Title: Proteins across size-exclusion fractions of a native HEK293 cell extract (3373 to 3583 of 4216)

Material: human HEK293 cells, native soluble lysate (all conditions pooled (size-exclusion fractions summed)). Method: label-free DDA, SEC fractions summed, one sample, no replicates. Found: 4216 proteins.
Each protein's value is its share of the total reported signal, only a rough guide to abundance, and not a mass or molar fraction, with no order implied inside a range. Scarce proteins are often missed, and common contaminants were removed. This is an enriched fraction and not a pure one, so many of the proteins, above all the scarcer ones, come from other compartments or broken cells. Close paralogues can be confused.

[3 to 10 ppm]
Mth938 domain-containing protein (AAMDC) [usual location: cytoplasm]
Adhesion G protein-coupled receptor L2 (ADGRL2) [usual location: postsynaptic cell membrane]
Proline-rich AKT1 substrate 1 (AKT1S1) [usual location: cytoplasm and cytosol]
RNA helicase aquarius (AQR) [usual location: nucleus and nucleoplasm]
Rho GTPase-activating protein 5 (ARHGAP5) [usual location: cytoplasm and cell membrane]
Rho guanine nucleotide exchange factor 18 (ARHGEF18) [usual location: cytoplasm and cytoskeleton]
Armadillo repeat-containing protein 8 (ARMC8) [usual location: nucleus and cytoplasm]
Histone chaperone ASF1B (ASF1B) [usual location: nucleus and cytoplasm]
Copper transport protein ATOX1 (ATOX1)
V-type proton ATPase subunit d 2 (ATP6V0D2)
Methylglutaconyl-CoA hydratase, mitochondrial (AUH) [usual location: mitochondrion]
BAR/IMD domain-containing adapter protein 2 (BAIAP2) [usual location: cytoplasm and membrane]
2-oxoisovalerate dehydrogenase subunit beta, mitochondrial (BCKDHB) [usual location: mitochondrion]
B-cell CLL/lymphoma 7 protein family member A (BCL7A/BCL7B/BCL7C)
BLOC-1-related complex subunit 6 (BORCS6) [usual location: lysosome]
BRCA1-associated protein (BRAP) [usual location: cytoplasm]
UPF0235 protein C15orf40 (C15orf40)
UPF0690 protein C1orf52 (C1orf52)
UPF0488 protein C8orf33 (C8orf33)
Coiled-coil domain-containing protein 12 (CCDC12)
Coiled-coil domain-containing protein 124 (CCDC124) [usual location: cytoplasm and cytoskeleton]
Cell division control protein 45 homolog (CDC45) [usual location: nucleus and chromosome]
Cyclin-dependent kinase 7 (CDK7) [usual location: nucleus and cytoplasm]
CUGBP Elav-like family member 2 (CELF2) [usual location: nucleus and cytoplasm]
Chromodomain-helicase-DNA-binding protein 1-like (CHD1L) [usual location: nucleus and chromosome]
Charged multivesicular body protein 1b (CHMP1B) [usual location: cytoplasm and cytosol]
Charged multivesicular body protein 6 (CHMP6) [usual location: endomembrane system and endosome membrane]
Chromatin accessibility complex protein 1 (CHRAC1) [usual location: nucleus]
Protein Churchill (CHURC1)
Cytosolic iron-sulfur assembly component 2A (CIAO2A) [usual location: cytoplasm]
CCR4-NOT transcription complex subunit 7 (CNOT7) [usual location: nucleus and cytoplasm]
Conserved oligomeric Golgi complex subunit 6 (COG6) [usual location: Golgi]
Collectin-12 (COLEC12) [usual location: membrane]
COMM domain-containing protein 3 (COMMD3) [usual location: cytoplasm and nucleus]
COMM domain-containing protein 9 (COMMD9) [usual location: nucleus and cytoplasmic vesicle]
Atypical kinase COQ8B, mitochondrial (COQ8B) [usual location: mitochondrion and cytoplasm]
Cytochrome c oxidase assembly protein COX20, mitochondrial (COX20) [usual location: mitochondrion]
Cleavage and polyadenylation specificity factor subunit 1 (CPSF1) [usual location: nucleus and nucleoplasm]
Lambda-crystallin homolog (CRYL1) [usual location: cytoplasm]
Cysteine and glycine-rich protein 2 (CSRP2) [usual location: nucleus]
Cystatin-S (CST4) [usual location: secreted]
Uncharacterized protein CXorf38 (CXorf38)
D-2-hydroxyglutarate dehydrogenase, mitochondrial (D2HGDH) [usual location: mitochondrion]
DDB1- and CUL4-associated factor 8 (DCAF8) [usual location: nucleus and cytoplasm]
mRNA-decapping enzyme 1A (DCP1A) [usual location: cytoplasm and p-body]
ATP-dependent RNA helicase DDX3X (DDX3X/DDX3Y) [usual location: cell membrane and nucleus]
ATP-dependent RNA helicase DDX50 (DDX50) [usual location: nucleus and nucleolus]
DNA fragmentation factor subunit beta (DFFB) [usual location: cytoplasm and nucleus]
Deoxyhypusine synthase (DHPS)
H/ACA ribonucleoprotein complex subunit DKC1 (DKC1) [usual location: nucleus and nucleolus]
DnaJ homolog subfamily B member 12 (DNAJB12) [usual location: endoplasmic reticulum and nucleus]
Eukaryotic elongation factor 2 kinase (EEF2K)
Probable RNA-binding protein EIF1AD (EIF1AD) [usual location: nucleus]
eIF-2-alpha kinase GCN2 (EIF2AK4) [usual location: cytoplasm]
ER membrane protein complex subunit 6 (EMC6) [usual location: endoplasmic reticulum]
Epidermal growth factor receptor kinase substrate 8 (EPS8) [usual location: cytoplasm and cell cortex]
Endoplasmic reticulum lectin 1 (ERLEC1) [usual location: endoplasmic reticulum]
Ethanolamine kinase 1 (ETNK1) [usual location: cytoplasm]
Exocyst complex component 8 (EXOC8) [usual location: cytoplasm and perinuclear region]
FAS-associated death domain protein (FADD) [usual location: cytoplasm]
Glycosaminoglycan xylosylkinase (FAM20B) [usual location: Golgi]
Protein FAM98B (FAM98B) [usual location: nucleus and cytoplasm]
Ferredoxin-2, mitochondrial (FDX2) [usual location: mitochondrion]
FH1/FH2 domain-containing protein 1 (FHOD1) [usual location: cytoplasm and cytoskeleton]
Peptidyl-prolyl cis-trans isomerase FKBP7 (FKBP7) [usual location: endoplasmic reticulum]
FAD-dependent oxidoreductase domain-containing protein 2 (FOXRED2) [usual location: endoplasmic reticulum]
FUN14 domain-containing protein 2 (FUNDC2) [usual location: mitochondrion and nucleus]
GA-binding protein subunit beta-1 (GABPB1) [usual location: nucleus]
Cyclin-G-associated kinase (GAK) [usual location: cytoplasm and perinuclear region]
Galactose-1-phosphate uridylyltransferase (GALT)
2-amino-3-ketobutyrate coenzyme A ligase, mitochondrial (GCAT) [usual location: mitochondrion and nucleus]
GDP-D-glucose phosphorylase 1 (GDPGP1) [usual location: cytoplasm]
Putative glutathione hydrolase 3 proenzyme (GGT3P/GGT2P/GGT1) [usual location: membrane]
Guanine nucleotide-binding protein subunit beta-like protein 1 (GNB1L) [usual location: cytoplasm and nucleus]
G patch domain-containing protein 4 (GPATCH4)
Golgi pH regulator B (GPR89B/GPR89A) [usual location: Golgi]
Transcription initiation factor IIE subunit beta (GTF2E2) [usual location: nucleus]
General transcription factor 3C polypeptide 2 (GTF3C2) [usual location: nucleus]
GDH/6PGL endoplasmic bifunctional protein (H6PD) [usual location: endoplasmic reticulum]
HAUS augmin-like complex subunit 4 (HAUS4) [usual location: cytoplasm and cytoskeleton]
Protein Hikeshi (HIKESHI) [usual location: cytoplasm and cytosol]
Heterogeneous nuclear ribonucleoprotein D-like (HNRNPDL) [usual location: nucleus and cytoplasm]
Heterogeneous nuclear ribonucleoprotein U-like protein 2 (HNRNPUL2) [usual location: nucleus]
HCLS1-binding protein 3 (HS1BP3)
Hydroxysteroid dehydrogenase-like protein 2 (HSDL2) [usual location: peroxisome and mitochondrion]
Heat shock 70 kDa protein 1-like (HSPA1L)
Insulin-like growth factor 1 receptor (IGF1R) [usual location: cell membrane]
Inhibitor of nuclear factor kappa-B kinase subunit beta (IKBKB) [usual location: cytoplasm and nucleus]
Interferon regulatory factor 2-binding protein 1 (IRF2BP1) [usual location: nucleus]
E3 ubiquitin-protein ligase KCMF1 (KCMF1) [usual location: cytoplasm and late endosome]
Importin subunit alpha-5 (KPNA1) [usual location: cytoplasm and nucleus]
Protein KRI1 homolog (KRI1)
Protein KTI12 homolog (KTI12)
Lipid droplet-associated hydrolase (LDAH) [usual location: lipid droplet and endoplasmic reticulum]
LEM domain-containing protein 2 (LEMD2) [usual location: nucleus and cytoplasm]
DNA ligase 4 (LIG4) [usual location: nucleus]
LIM and senescent cell antigen-like-containing domain protein 1 (LIMS1) [usual location: cell junction and focal adhesion]
Mannosyl-oligosaccharide 1,2-alpha-mannosidase IA (MAN1A1) [usual location: Golgi]
Lysosomal alpha-mannosidase (MAN2B1) [usual location: lysosome]
Amine oxidase [flavin-containing] A (MAOA) [usual location: mitochondrion]
Dual specificity mitogen-activated protein kinase kinase 3 (MAP2K3)
Dual specificity mitogen-activated protein kinase kinase 6 (MAP2K6) [usual location: nucleus and cytoplasm]
Mitogen-activated protein kinase kinase kinase kinase 5 (MAP4K5) [usual location: cytoplasm]
Microtubule-associated protein RP/EB family member 3 (MAPRE3) [usual location: cytoplasm and cytoskeleton]
Acyl-coenzyme A thioesterase MBLAC2 (MBLAC2) [usual location: endoplasmic reticulum and cell membrane]
Cell surface glycoprotein MUC18 (MCAM) [usual location: membrane]
Mediator of RNA polymerase II transcription subunit 1 (MED1) [usual location: nucleus]
Mediator of RNA polymerase II transcription subunit 15 (MED15) [usual location: cytoplasm and nucleus]
Alpha-1,6-mannosyl-glycoprotein 2-beta-N-acetylglucosaminyltransferase (MGAT2) [usual location: Golgi]
Target of rapamycin complex subunit LST8 (MLST8) [usual location: lysosome and cytoplasm]
MORF4 family-associated protein 1 (MRFAP1) [usual location: nucleus and cytoplasm]
Large ribosomal subunit protein uL10m (MRPL10) [usual location: mitochondrion]
Large ribosomal subunit protein bL34m (MRPL34) [usual location: mitochondrion]
Methionine-R-sulfoxide reductase B3 (MSRB3) [usual location: endoplasmic reticulum and mitochondrion]
5-formyltetrahydrofolate cyclo-ligase (MTHFS) [usual location: cytoplasm]
Multivesicular body subunit 12A (MVB12A) [usual location: cytoplasm and nucleus]
Unconventional myosin-IXb (MYO9B) [usual location: cytoplasm and cell cortex]
Neurobeachin (NBEA) [usual location: cytoplasm and membrane]
Condensin-2 complex subunit H2 (NCAPH2) [usual location: nucleus and chromosome]
Nuclear cap-binding protein subunit 2 (NCBP2) [usual location: nucleus and cytoplasm]
Cytoplasmic protein NCK2 (NCK2) [usual location: cytoplasm and endoplasmic reticulum]
Natural cytotoxicity triggering receptor 3 ligand 1 (NCR3LG1) [usual location: cell membrane]
Nectin-2 (NECTIN2) [usual location: cell membrane]
Protein NEDD1 (NEDD1) [usual location: cytoplasm and cytoskeleton]
Serine/threonine-protein kinase Nek3 (NEK3) [usual location: cytoplasm and cell projection]
Negative elongation factor A (NELFA) [usual location: nucleus]
Sialidase-1 (NEU1) [usual location: lysosome and cell membrane]
NF-kappa-B-repressing factor (NKRF) [usual location: nucleus and nucleolus]
Neuronal cell adhesion molecule (NRCAM) [usual location: cell membrane and cell projection]
U8 snoRNA-decapping enzyme (NUDT16) [usual location: nucleus and nucleoplasm]
Nucleoporin NUP188 (NUP188) [usual location: nucleus and nuclear pore complex]
tRNA N6-adenosine threonylcarbamoyltransferase, mitochondrial (OSGEPL1) [usual location: mitochondrion]
Oxidoreductase-like domain-containing protein 1 (OXLD1)
Partitioning defective 3 homolog (PARD3) [usual location: cytoplasm and endomembrane system]
Phosducin-like protein (PDCL) [usual location: cell projection and cilium]
PDZ and LIM domain protein 3 (PDLIM3) [usual location: cytoplasm and myofibril]
Phosphatase and actin regulator 4 (PHACTR4) [usual location: cytoplasm and cell projection]
Phosphorylase b kinase regulatory subunit beta (PHKB) [usual location: cell membrane]
Phosphorylase b kinase gamma catalytic chain, liver/testis isoform (PHKG2)
Podocalyxin-like protein 2 (PODXL2) [usual location: membrane]
DNA polymerase subunit gamma-1 (POLG) [usual location: mitochondrion]
DNA-directed RNA polymerase II subunit RPB4 (POLR2D) [usual location: nucleus]
DNA-directed RNA polymerases I, II, and III subunit RPABC5 (POLR2L) [usual location: nucleus and nucleolus]
DNA-directed RNA polymerase III subunit RPC5 (POLR3E) [usual location: nucleus]
DNA-directed RNA polymerase III subunit RPC6 (POLR3F) [usual location: nucleus]
Suppressor of SWI4 1 homolog (PPAN) [usual location: nucleus and nucleolus]
5'-AMP-activated protein kinase catalytic subunit alpha-2 (PRKAA2) [usual location: cytoplasm and nucleus]
Pumilio homolog 3 (PUM3) [usual location: nucleus and nucleolus]
Dihydropteridine reductase (QDPR)
Rab11 family-interacting protein 1 (RAB11FIP1) [usual location: recycling endosome and cytoplasmic vesicle]
RalA-binding protein 1 (RALBP1) [usual location: cell membrane and cytoplasm]
Probable arginine--tRNA ligase, mitochondrial (RARS2) [usual location: mitochondrion]
RNA exonuclease 4 (REXO4) [usual location: nucleus and nucleolus]
Regulator of G-protein signaling 10 (RGS10) [usual location: cytoplasm and cytosol]
E3 ubiquitin-protein ligase RNF181 (RNF181)
RNA polymerase II-associated protein 1 (RPAP1) [usual location: nucleus]
Putative RNA polymerase II subunit B1 CTD phosphatase RPAP2 (RPAP2) [usual location: cytoplasm and nucleus]
Ras-related GTP-binding protein A (RRAGA) [usual location: cytoplasm and nucleus]
Ras-related GTP-binding protein C (RRAGC/RRAGD) [usual location: cytoplasm and nucleus]
RRP15-like protein (RRP15)
Protein RUFY3 (RUFY3) [usual location: cytoplasm and endomembrane system]
Scaffold attachment factor B1 (SAFB/SAFB2) [usual location: nucleus]
SR-related and CTD-associated factor 8 (SCAF8) [usual location: nucleus]
Signal peptidase complex catalytic subunit SEC11C (SEC11C) [usual location: endoplasmic reticulum]
Protein adenylyltransferase SelO, mitochondrial (SELENOO) [usual location: mitochondrion]
Selenide, water dikinase 2 (SEPHS2)
Small glutamine-rich tetratricopeptide repeat-containing protein beta (SGTB)
SHC-transforming protein 1 (SHC1) [usual location: cytoplasm and cell junction]
Reduced folate transporter (SLC19A1) [usual location: cell membrane and apical cell membrane]
Neutral amino acid transporter A (SLC1A4) [usual location: membrane and melanosome]
Long-chain fatty acid transport protein 2 (SLC27A2) [usual location: endoplasmic reticulum and peroxisome]
Long-chain fatty acid transport protein 4 (SLC27A4) [usual location: endoplasmic reticulum]
Choline transporter-like protein 1 (SLC44A1) [usual location: cell membrane and mitochondrion]
Cationic amino acid transporter 2 (SLC7A2) [usual location: cell membrane]
Mothers against decapentaplegic homolog 4 (SMAD4) [usual location: cytoplasm and nucleus]
Sorting nexin-9 (SNX9) [usual location: cytoplasmic vesicle membrane and cell membrane]
Signal peptide peptidase-like 2A (SPPL2A) [usual location: late endosome membrane and lysosome]
Serine/arginine-rich splicing factor 9 (SRSF9) [usual location: nucleus]
Serine/threonine-protein kinase 38-like (STK38L) [usual location: cytoplasm and cytoskeleton]
Syntaxin-17 (STX17) [usual location: endoplasmic reticulum and smooth endoplasmic reticulum membrane]
Syntaxin-18 (STX18) [usual location: endoplasmic reticulum and Golgi]
E3 ubiquitin-protein ligase synoviolin (SYVN1) [usual location: endoplasmic reticulum]
TGF-beta-activated kinase 1 and MAP3K7-binding protein 1 (TAB1) [usual location: cytoplasm and cytosol]
Transforming acidic coiled-coil-containing protein 1 (TACC1) [usual location: cytoplasm and nucleus]
Transcription initiation factor TFIID subunit 4 (TAF4) [usual location: nucleus]
Phosphatidate cytidylyltransferase, mitochondrial (TAMM41) [usual location: mitochondrion]
Tapasin (TAPBP) [usual location: endoplasmic reticulum]
tRNA (guanosine(18)-2'-O)-methyltransferase TARBP1 (TARBP1)
Tax1-binding protein 3 (TAX1BP3) [usual location: cytoplasm and nucleus]
TBC1 domain family member 22A (TBC1D22A)
Thyroglobulin (TG) [usual location: secreted]
Probable tRNA(His) guanylyltransferase (THG1L) [usual location: cytoplasm and mitochondrion]
Transmembrane emp24 domain-containing protein 3 (TMED3) [usual location: endoplasmic reticulum and Golgi]
Thymosin beta-4 (TMSB4X) [usual location: cytoplasm and cytoskeleton]
Toll-interacting protein (TOLLIP) [usual location: cytoplasm and endosome]
E3 ubiquitin-protein ligase TRIM65 (TRIM65) [usual location: cytoplasm]
Mitochondrial tRNA-specific 2-thiouridylase 1 (TRMU) [usual location: mitochondrion]
Testis-specific Y-encoded-like protein 1 (TSPYL1) [usual location: nucleus and nucleolus]
Transcription termination factor 2 (TTF2) [usual location: cytoplasm and nucleus]
Protein tweety homolog 3 (TTYH3) [usual location: cell membrane]
Gamma-tubulin complex component 4 (TUBGCP4) [usual location: cytoplasm and cytoskeleton]
Thioredoxin domain-containing protein 15 (TXNDC15) [usual location: cell projection and cilium membrane]
Ubiquinol-cytochrome c reductase complex assembly factor 2 (UQCC2) [usual location: mitochondrion]
Unconventional prefoldin RPB5 interactor 1 (URI1) [usual location: nucleus and cytoplasm]
Vacuolar protein sorting-associated protein 26B (VPS26B) [usual location: cytoplasm and membrane]
WASH complex subunit 3 (WASHC3) [usual location: early endosome]
Xaa-Pro aminopeptidase 3 (XPNPEP3) [usual location: mitochondrion and cytoplasm]
Zinc finger CCHC domain-containing protein 3 (ZCCHC3) [usual location: cytoplasm]
Palmitoyltransferase ZDHHC13 (ZDHHC13) [usual location: Golgi and cytoplasmic vesicle membrane]
Pancreatic adenocarcinoma up-regulated factor (ZG16B) [usual location: secreted and cytoplasm]
Zinc finger protein 768 (ZNF768) [usual location: nucleus and chromosome]